## Interactors of a PIN-domain-deleted FLAG-SMG5 (1-853) compared with FLAG control in human Flp-In T-REx 293 cells

SMG5 ends in a catalytically inactive PIN domain, which has been proposed to help recruit phosphatases that dephosphorylate the NMD helicase UPF1. This study found no significant enrichment of PP2A or PP1 phosphatase subunits with either full-length or truncated SMG5, which argues against that role. A FLAG-tagged SMG5 lacking this domain (residues 1-853) or a FLAG-only control was induced with doxycycline in HEK293-derived Flp-In T-REx cells. Complexes were immunoprecipitated with anti-FLAG beads.

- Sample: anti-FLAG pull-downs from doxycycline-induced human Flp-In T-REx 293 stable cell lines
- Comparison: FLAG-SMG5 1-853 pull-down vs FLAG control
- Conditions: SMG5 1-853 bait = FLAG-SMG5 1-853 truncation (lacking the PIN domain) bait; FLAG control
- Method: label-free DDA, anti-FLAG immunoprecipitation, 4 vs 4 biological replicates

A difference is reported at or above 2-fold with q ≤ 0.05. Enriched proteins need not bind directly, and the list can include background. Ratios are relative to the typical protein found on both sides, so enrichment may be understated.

Of 720 proteins compared, 18 were enriched.

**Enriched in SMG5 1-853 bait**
gene,protein id,protein,factor,consistent replicates
SMG5,Q9UPR3,Nonsense-mediated mRNA decay factor SMG5,320x,4/4
CPVL,Q9H3G5,Probable serine carboxypeptidase CPVL,3x,4/4

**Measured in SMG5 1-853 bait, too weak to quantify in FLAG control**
gene,accession,protein,replicates detected
SMG7,Q92540,Nonsense-mediated mRNA decay factor SMG7,4/4
IQGAP2,Q13576,Ras GTPase-activating-like protein IQGAP2,4/4
TSNAX,Q99598,Translin-associated protein X,4/4
UPF1,Q92900,Regulator of nonsense transcripts 1,4/4
LIAT1,Q6ZQX7,Protein LIAT1,4/4
TP53,P04637,Cellular tumor antigen p53,4/4
EDC4,Q6P2E9,Enhancer of mRNA-decapping protein 4,4/4
SRP14,P37108,Signal recognition particle 14 kDa protein,4/4
HADHA,P40939,"Trifunctional enzyme subunit alpha, mitochondrial",4/4
REXO4,Q9GZR2,RNA exonuclease 4,4/4
TUBB2B/TUBB2A,Q9BVA1,Tubulin beta-2B chain,4/4
ARRB2,P32121,Beta-arrestin-2,4/4
DCUN1D5,Q9BTE7,DCN1-like protein 5,4/4
XRN1,Q8IZH2,5'-3' exoribonuclease 1,4/4
EIF6,P56537,Eukaryotic translation initiation factor 6,4/4
SEC13,P55735,Protein SEC13 homolog,4/4

The truncated SMG5 still brings down SMG7 and UPF1, so it keeps the regions that bind both partners.